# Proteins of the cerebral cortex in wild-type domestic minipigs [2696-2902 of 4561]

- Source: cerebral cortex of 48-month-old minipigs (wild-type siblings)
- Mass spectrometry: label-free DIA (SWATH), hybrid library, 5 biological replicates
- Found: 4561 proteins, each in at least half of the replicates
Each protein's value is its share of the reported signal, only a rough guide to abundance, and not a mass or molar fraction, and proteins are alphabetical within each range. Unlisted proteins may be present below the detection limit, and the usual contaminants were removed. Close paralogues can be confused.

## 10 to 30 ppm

| gene | name |
| --- | --- |
| A0A286ZRA1 | Protein prune homolog 2 |
| A0A8W4F8U6 | Ig-like domain-containing protein |
| AARS2 | Alanine--tRNA ligase |
| ACAA2 | 3-ketoacyl-CoA thiolase, mitochondrial |
| ACOX1 | Acyl-coenzyme A oxidase |
| ACP2 | Lysosomal acid phosphatase |
| ACSL1 | Long-chain-fatty-acid--CoA ligase |
| ADGRL3 | Adhesion G protein-coupled receptor L3 |
| ADO | 2-aminoethanethiol dioxygenase |
| AGPAT5 | 1-acylglycerol-3-phosphate O-acyltransferase 5 |
| AGTPBP1 | Cytosolic carboxypeptidase 1 |
| AKAP7 | A-kinase anchoring protein 7 |
| ALDH3B1 | Aldehyde dehydrogenase |
| ANKS1B | Ankyrin repeat and sterile alpha motif domain containing 1B |
| AP3B1 | AP-3 complex subunit beta |
| APBA2 | Amyloid beta protein binding family A member 2 |
| APBB1 | Amyloid beta protein binding family B member 1 |
| ARFGEF2 | ADP ribosylation factor guanine nucleotide exchange factor 2 |
| ARHGAP21 | Rho GTPase-activating protein 21 |
| ARIH1 | E3 ubiquitin-protein ligase ARIH1 |
| ARL6 | ADP-ribosylation factor-like protein 6 |
| ASS1 | Argininosuccinate synthase |
| ATL2 | Atlastin GTPase 2 |
| ATP13A1 | Endoplasmic reticulum transmembrane helix translocase |
| ATP9A | Phospholipid-transporting ATPase |
| ATXN2 | Ataxin 2 |
| BICD2 | BICD cargo adaptor 2 |
| BOLA1 | BolA family member 1 |
| BORCS5 | BLOC-1-related complex subunit 5 |
| C4BPA | Complement component 4 binding protein alpha |
| C9H11orf54 | Chromosome 9 C11orf54 homolog |
| CACNA1A | Voltage-dependent P/Q-type calcium channel subunit alpha |
| CACNA2D3 | Calcium voltage-gated channel auxiliary subunit alpha2delta 3 |
| CAMSAP1 | Calmodulin regulated spectrin associated protein 1 |
| CARHSP1 | Calcium regulated heat stable protein 1 |
| CARM1 | Histone-arginine methyltransferase CARM1 |
| CARS2 | cysteine--tRNA ligase |
| CELF1 | CUGBP Elav-like family member 1 |
| CHCHD2 | Coiled-coil-helix-coiled-coil-helix domain containing 2 |
| CHID1 | Chitinase domain-containing protein 1 |
| CHKB | Ethanolamine kinase |
| CHMP6 | Charged multivesicular body protein 6 |
| CHMP7 | Charged multivesicular body protein 7 |
| CHN1 | Chimaerin |
| CISD2 | CDGSH iron-sulfur domain-containing protein 2 |
| CLPB | Mitochondrial disaggregase |
| CLSTN3 | Calsyntenin-3 |
| COPZ1 | Coatomer subunit zeta |
| COQ5 | 2-methoxy-6-polyprenyl-1,4-benzoquinol methylase, mitochondrial |
| CRLF3 | Cytokine receptor-like factor 3 |
| CSNK1G3 | non-specific serine/threonine protein kinase |
| CYLD | Ubiquitin carboxyl-terminal hydrolase CYLD |
| CYTH3 | Cytohesin 3 |
| DAPK1 | Death-associated protein kinase 1 |
| DDHD2 | DDHD domain containing 2 |
| DGKI | Diacylglycerol kinase |
| DIAPH2 | Protein diaphanous homolog 2 |
| DNAJC13 | DnaJ heat shock protein family (Hsp40) member C13 |
| DTYMK | Thymidylate kinase |
| EDC4 | Enhancer of mRNA-decapping protein 4 |
| EHBP1 | EH domain binding protein 1 |
| EIF1AX | Eukaryotic translation initiation factor 4C |
| EIF3M | Eukaryotic translation initiation factor 3 subunit M |
| ELP3 | Elongator complex protein 3 |
| ERI3 | ERI1 exoribonuclease family member 3 |
| FAIM2 | Protein lifeguard 2 |
| FAM114A1 | Family with sequence similarity 114 member A1 |
| FCSK | L-fucose kinase |
| FKBP5 | peptidylprolyl isomerase |
| FN3K | protein-ribulosamine 3-kinase |
| FXR1 | RNA-binding protein FXR1 |
| G3BP1 | Ras GTPase-activating protein-binding protein 1 |
| GABRG2 | Gamma-aminobutyric acid receptor subunit gamma-2 |
| GART | Trifunctional purine biosynthetic protein adenosine-3 |
| GCLM | Glutamate--cysteine ligase regulatory subunit |
| GDE1 | Glycerophosphodiester phosphodiesterase 1 |
| GLIPR2 | Golgi-associated plant pathogenesis-related protein 1 |
| GM2A | Ganglioside GM2 activator |
| GNG12 | Guanine nucleotide-binding protein subunit gamma |
| GOLGA7 | Golgin subfamily A member 7 |
| GRIP1 | Glutamate receptor interacting protein 1 |
| GUCY1A1 | Guanylate cyclase soluble subunit alpha-1 |
| GYS1 | Glycogen [starch] synthase |
| HCN1 | Hyperpolarization activated cyclic nucleotide gated potassium channel 1 |
| HYI | Putative hydroxypyruvate isomerase |
| ITM2C | Integral membrane protein 2C |
| KBTBD3 | Kelch repeat and BTB domain containing 3 |
| KCND3 | Potassium voltage-gated channel subfamily D member 3 |
| KCNMA1 | Calcium-activated potassium channel subunit alpha-1 |
| KCTD8 | Potassium channel tetramerization domain containing 8 |
| LAMTOR5 | Ragulator complex protein LAMTOR5 |
| LOC110261142 | Phenylalanine--tRNA ligase beta subunit |
| LPGAT1 | Lysophosphatidylglycerol acyltransferase 1 |
| LRRC7 | Leucine-rich repeat-containing protein 7 |
| LSM7 | U6 snRNA-associated Sm-like protein LSm7 |
| LUZP1 | Leucine zipper protein 1 |
| MACROD2 | Mono-ADP ribosylhydrolase 2 |
| MAN2C1 | alpha-mannosidase |
| MARK1 | Serine/threonine-protein kinase MARK1 |
| MBNL2 | Muscleblind like splicing regulator 2 |
| MCEE | Methylmalonyl-CoA epimerase, mitochondrial |
| MLYCD | Malonyl-CoA decarboxylase, mitochondrial |
| MPP7 | MAGUK p55 scaffold protein 7 |
| MPRIP | Myosin phosphatase Rho-interacting protein |
| MRTFB | Myocardin related transcription factor B |
| MT-ND4 | NADH-ubiquinone oxidoreductase chain 4 |
| MTMR6 | Myotubularin-related protein 6 |
| MTURN | Maturin |
| MTX3 | Metaxin |
| MVK | Mevalonate kinase |
| MYG1 | MYG1 exonuclease |
| NAGA | Alpha-galactosidase |
| NCLN | Nicalin |
| NDE1 | NudE neurodevelopment protein 1 |
| NDUFAF4 | NADH dehydrogenase [ubiquinone] 1 alpha subcomplex assembly factor 4 |
| NHERF2 | Na(+)/H(+) exchange regulatory cofactor NHE-RF |
| NHLRC2 | NHL repeat-containing protein 2 |
| NME3 | Nucleoside diphosphate kinase |
| NRN1 | Neuritin 1 |
| NSDHL | Sterol-4-alpha-carboxylate 3-dehydrogenase, decarboxylating |
| NUDT18 | 8-oxo-dGDP phosphatase NUDT18 |
| NUDT4 | diphosphoinositol-polyphosphate diphosphatase |
| NUP62 | Nuclear pore glycoprotein p62 |
| OGN | Mimecan |
| OPA3 | Optic atrophy 3 protein isoform X1 |
| OSTF1 | Osteoclast-stimulating factor 1 |
| PAOX | Polyamine oxidase |
| PDE6D | Retinal rod rhodopsin-sensitive cGMP 3',5'-cyclic phosphodiesterase subunit delta |
| PDZD8 | PDZ domain-containing protein 8 |
| PHKB | Phosphorylase b kinase regulatory subunit |
| PKIA | cAMP-dependent protein kinase inhibitor alpha |
| PLPP3 | Phospholipid phosphatase 3 |
| POLR2E | DNA-directed RNA polymerases I, II, and III subunit RPABC1 |
| PPP2R2C | Serine/threonine-protein phosphatase 2A 55 kDa regulatory subunit B |
| PPP3CC | Serine/threonine-protein phosphatase |
| PPP6C | Serine/threonine-protein phosphatase |
| PPP6R2 | Protein phosphatase 6 regulatory subunit 2 |
| PREB | Prolactin regulatory element-binding protein |
| PRKAA1 | 5'-AMP-activated protein kinase catalytic subunit alpha-1 |
| PRKAA2 | 5'-AMP-activated protein kinase catalytic subunit alpha-2 |
| PRODH | Proline dehydrogenase |
| PRPS2 | ribose-phosphate diphosphokinase |
| PRRC2A | Proline rich coiled-coil 2A |
| PRTFDC1 | Hypoxanthine phosphoribosyltransferase |
| PTPRN2 | Protein tyrosine phosphatase receptor type N2 |
| RAB23 | Ras-related protein Rab-23 |
| RAB33A | small monomeric GTPase |
| RAB39B | RAB39B, member RAS onco family |
| RAE1 | mRNA export factor |
| RDH11 | NADP-retinol dehydrogenase |
| RGS14 | Regulator of G-protein signaling 14 |
| RGS7BP | Regulator of G protein signaling 7 binding protein |
| RHEB | GTP-binding protein Rheb |
| RPA3 | Replication protein A 14 kDa subunit |
| RPL28 | Large ribosomal subunit protein eL28 |
| RPS23 | Small ribosomal subunit protein uS12 |
| RRAGA | Ras-related GTP-binding protein |
| RRAS2 | RAS related 2 |
| RUNDC3A | RUN domain containing 3A |
| SCFD2 | Sec1 family domain containing 2 |
| SCLY | Selenocysteine lyase |
| SCN4B | Sodium channel regulatory subunit beta-4 |
| SCYL1 | N-terminal kinase-like protein |
| SEC24B | Protein transport protein Sec24B isoform a |
| SEPHS1 | Selenide, water dikinase 1 |
| SEPHS2 | Selenide, water dikinase 2 |
| SF3B1 | Splicing factor 3B subunit 1 |
| SLC17A6 | Solute carrier family 17 member 6 |
| SLC25A20 | Mitochondrial carnitine/acylcarnitine carrier protein |
| SLC2A13 | Proton myo-inositol cotransporter |
| SLX9 | SLX9 ribosome biosis factor |
| SNRPA | U1 small nuclear ribonucleoprotein A |
| SNRPA1 | Small nuclear ribonucleoprotein polypeptide A' |
| SNRPD1 | Small nuclear ribonucleoprotein Sm D1 |
| SNX9 | Sorting nexin |
| SORCS2 | VPS10 domain-containing receptor SorCS2 |
| SPECC1 | Sperm antigen with calponin homology and coiled-coil domains 1 |
| SRP54 | Signal recognition particle 54 kDa protein |
| SST | Somatostatin |
| STRADA | STE20-related kinase adapter protein alpha |
| TACC1 | Transforming acidic coiled-coil-containing protein 1 isoform 10 |
| TANC2 | Tetratricopeptide repeat, ankyrin repeat and coiled-coil containing 2 |
| TBC1D15 | TBC1 domain family member 15 |
| TCEAL3 | Transcription elongation factor A like 3 |
| TERF2 | Telomeric repeat-binding factor 2 |
| TFCP2 | Transcription factor CP2 |
| TIAL1 | Nucleolysin TIAR |
| TIAM2 | TIAM Rac1 associated GEF 2 |
| TIMM50 | Mitochondrial import inner membrane translocase subunit TIM50 |
| TMED7 | Transmembrane emp24 domain-containing protein 7 |
| TMEM11 | Transmembrane protein 11 |
| TMEM163 | Transmembrane protein 163 |
| TMX1 | Thioredoxin-related transmembrane protein 1 |
| TMX2 | Thioredoxin-related transmembrane protein 2 |
| TP53BP1 | TP53-binding protein 1 |
| TSC22D3 | TSC22 domain family protein 3 |
| TSTD1 | Thiosulfate sulfurtransferase like domain containing 1 |
| TXLNA | Taxilin alpha |
| UBASH3B | Ubiquitin associated and SH3 domain containing B |
| UBE2Q1 | E2 ubiquitin-conjugating enzyme |
| UBFD1 | Ubiquitin domain-containing protein UBFD1 |
| UFL1 | E3 UFM1-protein ligase 1 |
| UNC45A | Protein unc-45 homolog A |
| VPS11 | Vacuolar protein sorting-associated protein 11 homolog |
| VPS33A | Vacuolar protein sorting-associated protein 33A |
| WDR82 | WD repeat-containing protein 82 |
| ZFYVE1 | Zinc finger FYVE domain-containing protein 1 |